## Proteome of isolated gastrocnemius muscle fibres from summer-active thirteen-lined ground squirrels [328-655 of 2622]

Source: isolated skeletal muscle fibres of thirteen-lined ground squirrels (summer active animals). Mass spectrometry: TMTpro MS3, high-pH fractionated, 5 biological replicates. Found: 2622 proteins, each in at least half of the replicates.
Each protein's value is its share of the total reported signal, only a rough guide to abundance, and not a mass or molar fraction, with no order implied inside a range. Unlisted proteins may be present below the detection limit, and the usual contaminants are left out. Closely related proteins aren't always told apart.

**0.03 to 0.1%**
gene,accession,protein name
ACACB,I3M5C3,acetyl-CoA carboxylase
ACAD9,I3N804,Acyl-CoA dehydrogenase family member 9
ACADSB,A0A287D467,"Isoform of I3M8V7, Acyl-CoA dehydrogenase short/branched chain"
ACTN4,I3MZF4,"Isoform of A0A287D3N7, Actinin alpha 4"
ACTR1A,I3MMX5,Actin related protein 1A
AK3,I3LVU6,"GTP:AMP phosphotransferase AK3, mitochondrial"
ALDH4A1,I3MCV1,Multifunctional fusion protein
ANKRD2,I3M8E4,Ankyrin repeat domain 2
ANXA1,I3N9V5,Annexin
ANXA4,I3LX70,Annexin
Aoc3,A0A287D6R4,Amine oxidase
ASPH,A0A287DBQ1,Aspartate beta-hydroxylase
ATP5IF1,I3N8E6,ATP synthase F1 subunit epsilon
Atp5mg,I3MMU5,ATP synthase subunit
BSG,I3N309,Basigin (Ok blood group)
BZW2,I3M0J7,Basic leucine zipper and W2 domains 2
C1QBP,I3M203,"Complement component 1 Q subcomponent-binding protein, mitochondrial"
CAB39,I3MYX0,Calcium binding protein 39
CACNA1S,A0A287D3R3,Voltage-dependent L-type calcium channel subunit alpha
CALR,I3MC92,Calreticulin
CAMK2A,A0A287DDG1,"Isoform of I3MCL2, calcium/calmodulin-dependent protein kinase"
Capza1,I3MQN0,F-actin-capping protein subunit alpha
CAVIN4,I3MQ44,Caveolae associated protein 4
CDH13,I3N7Z5,Cadherin 13
CMBL,I3MZW6,Carboxymethylenebutenolidase homolog
COQ5,I3MJD6,"2-methoxy-6-polyprenyl-1,4-benzoquinol methylase, mitochondrial"
COQ6,A0A287D0H8,"Ubiquinone biosynthesis monooxygenase COQ6, mitochondrial"
CPNE3,I3M5U4,Copine 3
CSE1L,A0A287DCZ1,Exportin-2
CYB5R1,I3NH99,NADH-cytochrome b5 reductase
CYB5R3,I3N6S1,NADH-cytochrome b5 reductase
DLST,I3MN85,"Dihydrolipoyllysine-residue succinyltransferase component of 2-oxoglutarate dehydrogenase complex, mitochondrial"
DMAC2L,A0A287DBL9,Distal membrane arm assembly complex 2 like
DNAJA2,I3M3E9,DnaJ heat shock protein family (Hsp40) member A2
Dusp3,I3MLP6,Dual specificity protein phosphatase
Ech1,A0A287CV71,Enoyl-CoA hydratase 1
ECI1,I3MKI8,Enoyl-CoA delta isomerase 1
EEF1B2,I3M624,Elongation factor 1-beta
EIF3A,I3M0K3,Eukaryotic translation initiation factor 3 subunit A
EMC1,I3MP04,ER membrane protein complex subunit 1
ERP44,I3MEW0,Endoplasmic reticulum protein 44
ETFB,I3M7H9,Electron transfer flavoprotein subunit beta
FBP2,I3N178,fructose-bisphosphatase
FLOT1,A0A287CRZ8,Flotillin
Fth1,I3MN32,Ferritin
GANAB,I3M1F3,Glucosidase II alpha subunit
GFM1,I3MEY5,"Elongation factor G, mitochondrial"
GHITM,I3M010,Growth hormone inducible transmembrane protein
GNB2,I3MSE8,G protein subunit beta 2
GOT1,I3M9X1,Aspartate aminotransferase
H2AZ2,A0A287D335,Histone H2A
HADH,I3LYG1,Hydroxyacyl-CoA dehydrogenase
Hsp90aa1,I3MDY9,Heat shock protein 90 alpha family class A member 1
HSPA4,I3MD68,Heat shock 70 kDa protein 4
HSPB1,I3N486,Heat shock protein beta-1
HSPB2,I3NEV6,Heat shock protein family B (small) member 2
IDH3G,I3MBB2,Isocitrate dehydrogenase
IGF2R,I3MCR1,Insulin like growth factor 2 receptor
IPO5,A0A287D5I7,"Isoform of I3MGU0, Importin 5"
IPO7,I3MDW9,Importin 7
ITGA6,I3M7X9,Integrin subunit alpha 6
ITGA7,I3MFA1,Integrin subunit alpha 7
IVD,I3MN34,"Isovaleryl-CoA dehydrogenase, mitochondrial"
JSRP1,I3M1A4,Junctional sarcoplasmic reticulum protein 1
KIF5B,A0A287D996,Kinesin-like protein
KLHL40,I3M1Q3,Kelch like family member 40
LAMA4,I3M5W9,Laminin subunit alpha 4
Ldhb,I3MS82,L-lactate dehydrogenase
LMNB2,I3NG64,Lamin B2
LNPEP,I3M896,Leucyl and cystinyl aminopeptidase
LOC101959727,I3MI69,"Cytochrome b-c1 complex subunit Rieske, mitochondrial"
LOC101966807,I3MSY2,Eukaryotic translation initiation factor 3 subunit C
LOC101966943,I3M6T0,Myosin regulatory light polypeptide 9
LOC101968577,A0A287DED3,60S ribosomal protein L5
LUM,I3MCI8,Lumican
MACROD1,A0A287D495,Mono-ADP ribosylhydrolase 1
MACROH2A1,I3MNP9,Core histone macro-H2A
MAIP1,I3MXK2,Matrix AAA peptidase interacting protein 1
MCU,A0A287CU33,Calcium uniporter protein
MDH1,A0A287DB36,Malate dehydrogenase
MMUT,I3LYJ6,"Methylmalonyl-CoA mutase, mitochondrial"
MSN,I3MKT8,Moesin
MTHFD1,I3MPW2,"C-1-tetrahydrofolate synthase, cytoplasmic"
MTX2,I3MND8,Metaxin 2
MYH10,I3MG45,"Isoform of A0A287CVH8, Myosin heavy chain 10"
Myl6,I3N3W1,Myosin light chain 6
MYOZ2,I3MLR1,Myozenin 2
MYOZ3,I3ML01,Myozenin 3
MYPN,I3M7W5,Myopalladin
NAPG,A0A287DE58,NSF attachment protein gamma
NDUFA4,A0A287D9K5,NDUFA4 mitochondrial complex associated
NDUFA9,I3M818,NADH:ubiquinone oxidoreductase subunit A9
NDUFB11,I3N3N8,"NADH dehydrogenase [ubiquinone] 1 beta subcomplex subunit 11, mitochondrial"
NDUFB6,I3LXQ0,NADH dehydrogenase [ubiquinone] 1 beta subcomplex subunit 6
NDUFC1,I3N1M2,"NADH dehydrogenase [ubiquinone] 1 subunit C1, mitochondrial"
NDUFS6,I3M2T4,"NADH dehydrogenase [ubiquinone] iron-sulfur protein 6, mitochondrial"
NDUFS7,I3NH84,"NADH dehydrogenase [ubiquinone] iron-sulfur protein 7, mitochondrial"
NID2,I3LXX2,Nidogen 2
NLRX1,A0A287D9H1,NLR family member X1
NRAP,I3M1H7,Nebulin related anchoring protein
Nt5c3a,I3NHX4,5'-nucleotidase
OCIAD1,A0A287DEX3,OCIA domain-containing protein 1
Oxct1,A0A287D7Y4,Succinyl-CoA:3-ketoacid-coenzyme A transferase
PABPC4,A0A287D7C4,Polyadenylate-binding protein
PC,A0A287DD93,"Isoform of I3MD71, Pyruvate carboxylase"
PDK2,A0A287D2Y0,Protein-serine/threonine kinase
PDLIM3,A0A287D391,PDZ and LIM domain 3
PDP1,I3MUK4,Pyruvate dehyrogenase phosphatase catalytic subunit 1
PITPNA,I3M5C5,Phosphatidylinositol transfer protein alpha
PITRM1,I3M7U1,Pitrilysin metalloproteinase 1
PON2,I3MI75,Paraoxonase
POR,A0A287D4B0,NADPH--cytochrome P450 reductase
PPP1R3A,I3MTW6,Protein phosphatase 1 regulatory subunit 3A
PPP2R5A,I3ML95,Serine/threonine-protein phosphatase 2A 56 kDa regulatory subunit
PPP3R1,I3MS58,"Protein phosphatase 3 regulatory subunit B, alpha"
PRDX3,I3M0L9,Peroxiredoxin 3
PRELP,I3N6A5,Proline and arginine rich end leucine rich repeat protein
PRKAR1A,I3MK05,Protein kinase cAMP-dependent type I regulatory subunit alpha
PRKAR2A,A0A287CW81,Protein kinase cAMP-dependent type II regulatory subunit alpha
PSAP,I3M9M9,Prosaposin
PSMA3,I3ML71,Proteasome subunit alpha type
PSMA7,I3MJ90,Proteasome 20S subunit alpha 7
PSMB5,I3M957,Proteasome subunit beta
PSMC4,I3MJ99,"Proteasome 26S subunit, ATPase 4"
Psmc5,I3MCM0,"Proteasome 26S subunit, ATPase 5"
PSMD12,A0A287DDC2,"Proteasome 26S subunit, non-ATPase 12"
PSMD14,I3MNR6,"Proteasome 26S subunit, non-ATPase 14"
PSMD4,I3LX08,26S proteasome non-ATPase regulatory subunit 4
PSMD6,I3MJE7,"Proteasome 26S subunit, non-ATPase 6"
PSMD7,I3MKF3,"Proteasome 26S subunit, non-ATPase 7"
PSME1,A0A287CWV2,Proteasome activator subunit 1
PYGB,I3MMU1,"Alpha-1,4 glucan phosphorylase"
RAP1A,I3MSC2,"RAP1A, member of RAS oncogene family"
RARS1,A0A287DD09,"Arginine--tRNA ligase, cytoplasmic"
REEP5,I3NFF0,Receptor expression-enhancing protein
RMDN1,I3M5S5,Regulator of microtubule dynamics 1
Rpl10,I3MI39,Ribosomal protein L10
Rpl12,I3N2P9,60S ribosomal protein L12
RPL13,I3MIA6,60S ribosomal protein L13
Rpl18,I3MIU3,Ribosomal protein L18
RPL32,I3NHB8,Ribosomal protein L32
RPL3L,A0A287CVY8,Ribosomal protein L3 like
RPL6,I3MDH3,60S ribosomal protein L6
Rpl9,I3LZQ5,60S ribosomal protein L9
Rplp0,I3MH39,60S acidic ribosomal protein P0
RPN1,I3M4N7,Dolichyl-diphosphooligosaccharide--protein glycosyltransferase subunit 1
RPN2,A0A287CTP1,Dolichyl-diphosphooligosaccharide--protein glycosyltransferase subunit 2
RPS10,A0A287CZP1,Ribosomal protein S10
RPS11,I3NAL3,40S ribosomal protein S11
Rps12,A0A287CVT6,Ribosomal protein S12
Rps13,I3MCQ1,40S ribosomal protein S13
RPS16,A0A287DEC1,Ribosomal protein S16
RPS19,I3M2E2,40S ribosomal protein S19
Rps3a,I3MUB2,40S ribosomal protein S3a
Rps8,I3M7N6,40S ribosomal protein S8
RTCB,I3M372,RNA-splicing ligase RtcB homolog
RTN2,I3M158,Reticulon
RUVBL1,I3M4N9,RuvB-like helicase
Sar1b,I3MH38,Secretion associated Ras related GTPase 1B
SGCB,I3M4H3,Beta-sarcoglycan
SGCG,A0A287CV14,Sarcoglycan gamma
SLC27A1,I3N252,Solute carrier family 27 member 1
SLMAP,A0A287D3S5,Sarcolemma associated protein
SMTNL1,I3NDU2,Smoothelin like 1
SOD2,I3MC61,Superoxide dismutase
SPEG,I3MJ24,Striated muscle enriched protein kinase
SPG7,I3MND6,"SPG7 matrix AAA peptidase subunit, paraplegin"
STAC3,I3MKZ2,SH3 and cysteine rich domain 3
SYPL2,I3MGY2,Synaptophysin like 2
Tcp1,A0A287CST7,T-complex protein 1 subunit alpha
TIMM44,I3N6K7,Mitochondrial import inner membrane translocase subunit TIM44
TLN2,I3MNP2,Talin 2
TMEM43,I3NHA1,Transmembrane protein 43
TMOD1,I3M0U7,Tropomodulin 1
TMOD4,I3LWZ7,Tropomodulin 4
TNNT1,I3MRU9,"Troponin T1, slow skeletal type"
Tut1,I3M181,Elongation factor 1-gamma
UBR4,A0A287D1Q4,Ubiquitin protein ligase E3 component n-recognin 4
UQCC2,I3LXG4,Ubiquinol-cytochrome-c reductase complex assembly factor 2
UQCRB,I3MAU2,Cytochrome b-c1 complex subunit 7
USP14,I3M7Y8,Ubiquitin carboxyl-terminal hydrolase
VIM,I3N827,Vimentin
VPS35,I3M2Y3,Vacuolar protein sorting-associated protein 35
YARS1,I3MIG0,Tyrosine--tRNA ligase
YWHAE,I3M5F9,Tyrosine 3-monooxygenase/tryptophan 5-monooxygenase activation protein epsilon

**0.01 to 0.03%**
gene,accession,protein
AARS,I3M8P9,Alanine--tRNA ligase
ABCB8,I3LXJ6,ATP binding cassette subfamily B member 8
AMACR,I3MP35,Alpha-methylacyl-CoA racemase
ANXA7,I3MJ56,Annexin
AP2B1,I3LZN9,AP complex subunit beta
APMAP,I3M6Y5,Adipocyte plasma membrane-associated protein
APOA4,I3N1R3,Apolipoprotein A4
ART3,I3MDP7,NAD(P)(+)--arginine ADP-ribosyltransferase
ASPN,I3N5Y7,Asporin
ATAD3A,A0A287D8I4,ATPase family AAA domain-containing protein 3
ATXN10,A0A287CSZ9,Ataxin-10
BCKDHA,A0A287DG24,2-oxoisovalerate dehydrogenase subunit alpha
BDH1,I3MJJ4,3-hydroxybutyrate dehydrogenase 1
CALU,A0A287DCW1,Calumenin
CASQ2,A0A287CUI8,Calsequestrin
CAVIN3,I3MQU2,Caveolae associated protein 3
Cdc42,I3LXD0,Cell division control protein 42 homolog
CLIP1,A0A287D575,CAP-Gly domain containing linker protein 1
COQ10A,I3MQN8,Coenzyme Q10A
COQ7,I3M379,"5-demethoxyubiquinone hydroxylase, mitochondrial"
CUL1,I3M702,Cullin 1
DCTN2,I3LY33,Dynactin subunit 2
DDX3X,I3MB14,RNA helicase
DHRS7,I3M9K2,Dehydrogenase/reductase 7
DNAJA3,I3LWN8,DnaJ heat shock protein family (Hsp40) member A3
DNAJA4,I3MAD8,DnaJ heat shock protein family (Hsp40) member A4
DNAJB4,I3MMQ1,DnaJ heat shock protein family (Hsp40) member B4
DPYSL2,I3M3I9,Dihydropyrimidinase like 2
ECI2,I3M400,Enoyl-CoA delta isomerase 2
EIF2S2,I3MCD2,Eukaryotic translation initiation factor 2 subunit beta
Eif4a2,A0A287CV49,ATP-dependent RNA helicase
EIF4G1,I3N9Z1,Eukaryotic translation initiation factor 4 gamma 1
EIF5,I3M2S4,Eukaryotic translation initiation factor 5
ELOC,I3NDY1,Elongin-C
ENDOG,I3MUV5,Endonuclease
FABP3,Q99P61,"Fatty acid-binding protein, heart"
FAM162A,I3M484,Family with sequence similarity 162 member A
FHOD1,I3MXI8,Formin homology 2 domain containing 1
FLNB,I3MEM4,Filamin B
Fundc2,I3MAF3,FUN14 domain containing 2
FYCO1,I3LX18,FYVE and coiled-coil domain containing 1
GARS1,I3MPU0,Glycine--tRNA ligase
Gatd3a,A0A287CXZ3,Glutamine amidotransferase like class 1 domain containing 3A
GLS,I3N2M7,glutaminase
GLUL,I3MN37,Glutamine synthetase
GPT2,I3MNP3,alanine transaminase
GSTP1,I3MVG7,Glutathione S-transferase
H1-0,I3NDH3,Histone H1.0
H1-2,I3MV98,"H1.2 linker histone, cluster member"
Hbe1,I3MVJ8,Hemoglobin subunit epsilon 1
HECTD1,I3MYQ3,E3 ubiquitin-protein ligase
HHATL,I3M0Q9,Hedgehog acyltransferase like
Hibadh,I3M3L9,3-hydroxyisobutyrate dehydrogenase
HIBCH,I3LYF3,3-hydroxyisobutyryl-CoA hydrolase
HNRNPA2B1,A0A287D861,Heterogeneous nuclear ribonucleoproteins A2/B1
Hnrnpu,I3LW27,Heterogeneous nuclear ribonucleoprotein U
HSD17B4,I3MLH9,Hydroxysteroid 17-beta dehydrogenase 4
HSPB6,I3MCY8,Heat shock protein family B (small) member 6
HSPE1,A0A287CVL1,"10 kDa heat shock protein, mitochondrial"
HUWE1,I3M6G1,HECT-type E3 ubiquitin transferase
HYOU1,I3MMS6,"Isoform of A0A287DAV2, Hypoxia up-regulated 1"
IARS2,I3M6V7,isoleucine--tRNA ligase
KPNB1,I3MAN7,Karyopherin subunit beta 1
LACTB,I3MEK8,Lactamase beta
LAMA5,I3MWP1,Laminin subunit alpha 5
LAMP2,I3MS28,Lysosomal associated membrane protein 2
LOC101956162,A0A287D1R9,Hemoglobin subunit alpha
LOC101966012,I3M5L8,60S ribosomal protein L17
LOC101967841,A0A287CUK4,Hemoglobin subunit beta-S/F-like
LOC101969633,I3MUB9,Dehydrogenase/reductase SDR family member 4-like
LOC101978532,A0A287DD40,"Cytochrome c, somatic-like"
LOC101978619,I3MM59,Holocytochrome c-type synthase
LOC106145262,I3N7M0,Histone H4
LPCAT3,I3LWJ3,Lysophosphatidylcholine acyltransferase 3
MAOB,I3M590,Amine oxidase
MCCC2,I3MEC0,methylcrotonoyl-CoA carboxylase
MPZ,I3NEI6,Myelin protein P0
Mtch2,A0A287D4I6,Mitochondrial carrier 2
MYH13,A0A287CTB6,Myosin heavy chain 13
MYH3,I3MCL3,Myosin-3
NAP1L4,I3MMC2,Nucleosome assembly protein 1 like 4
NCEH1,I3M7M3,Neutral cholesterol ester hydrolase 1
ND5,A0A0U2CJZ6,NADH-ubiquinone oxidoreductase chain 5
NDRG2,I3M341,Protein NDRG2
Ndufa2,I3N0I2,NADH dehydrogenase [ubiquinone] 1 alpha subcomplex subunit 2
NDUFS5,I3MGL4,NADH dehydrogenase [ubiquinone] iron-sulfur protein 5
NDUFV3,I3LWM8,"NADH dehydrogenase [ubiquinone] flavoprotein 3, mitochondrial"
NME2,I3LY75,Nucleoside diphosphate kinase
NSF,I3MZA2,Vesicle-fusing ATPase
OGN,I3N6V0,Osteoglycin
PARK7,I3NDG8,protein deglycase
PBXIP1,I3MSF1,PBX homeobox interacting protein 1
PCBP1,A0A287CZR4,Poly(rC) binding protein 1
PCYT1A,I3MRW5,choline-phosphate cytidylyltransferase
PDCD6IP,I3M297,Programmed cell death 6 interacting protein
PFKFB1,I3MQX9,"6-phosphofructo-2-kinase/fructose-2,6-biphosphatase 1"
PITPNB,I3MLZ2,Phosphatidylinositol transfer protein beta
Ppp1cb,I3MZK2,Serine/threonine-protein phosphatase
PRPS1,I3MA44,ribose-phosphate diphosphokinase
Psma2,I3MKT0,Proteasome subunit alpha type
PSMB4,I3MIG7,Proteasome subunit beta
PSMB6,I3MNQ9,Proteasome subunit beta
RAB10,I3MXE6,"RAB10, member RAS oncogene family"
RAB11B,A0A287D3R1,"RAB11B, member RAS oncogene family"
RAB5B,I3MFP2,"RAB5B, member RAS oncogene family"
Rhoc,I3N6B4,Ras homolog family member C
RPL13A,A0A287DFC3,60S ribosomal protein L13a
RPL23A,I3M5B9,Ribosomal protein L23a
RPL31,I3MGB5,60S ribosomal protein L31
Rpl34,I3N8F8,60S ribosomal protein L34
RPS17,I3M7L1,40S ribosomal protein S17
Rps18,I3M0D5,40S ribosomal protein S18
Rps3,I3N0Y3,"Isoform of A0A287CT27, 40S ribosomal protein S3"
RPS6KA3,I3MFL8,Ribosomal protein S6 kinase
Rps7,I3NEV3,40S ribosomal protein S7
Sacm1l,I3MNJ4,SAC1 like phosphatidylinositide phosphatase
SKP1,A0A287DA97,S-phase kinase-associated protein 1
Slc25a6,I3MHK9,ADP/ATP translocase
SNTB1,I3MCA4,Syntrophin beta 1
SQOR,I3M5G6,Sulfide quinone oxidoreductase
SRPRB,I3NFT3,Signal recognition particle receptor subunit beta
STOML2,I3MPE5,Stomatin like 2
Stt3a,I3NES7,dolichyl-diphosphooligosaccharide--protein glycotransferase
STXBP3,I3MYU6,Syntaxin binding protein 3
SUCLG2,I3MUN3,Succinate--CoA ligase
TECR,A0A287D6M6,"Isoform of I3MSA3, very-long-chain enoyl-CoA reductase"
TIMM13,I3N3X4,Mitochondrial import inner membrane translocase subunit
TIMM21,I3MRY4,Mitochondrial import inner membrane translocase subunit Tim21
TIMM9,A0A287D700,Mitochondrial import inner membrane translocase subunit
TLR9,I3NDG5,"Isoform of I3NGK6, Twinfilin-2"
TMED4,I3MNC1,Transmembrane p24 trafficking protein 4
TMEM109,I3N0Z3,Transmembrane protein 109
TMEM38A,I3MVL4,Transmembrane protein 38A
TOMM34,I3MXH8,Translocase of outer mitochondrial membrane 34
Tomm40,I3MCR8,Translocase of outer mitochondrial membrane 40
TOMM70,I3M8T4,Translocase of outer mitochondrial membrane 70
TSFM,I3LY31,"Elongation factor Ts, mitochondrial"
UBAC1,I3MP63,Ubiquitin-associated domain-containing protein 1
UBE2M,I3NDF0,Ubiquitin conjugating enzyme E2 M
UBR3,I3MS18,E3 ubiquitin-protein ligase
UQCRQ,I3MYG1,Cytochrome b-c1 complex subunit 8
USP15,A0A287DBX1,Ubiquitin carboxyl-terminal hydrolase
VAT1,I3MZX0,Vesicle amine transport 1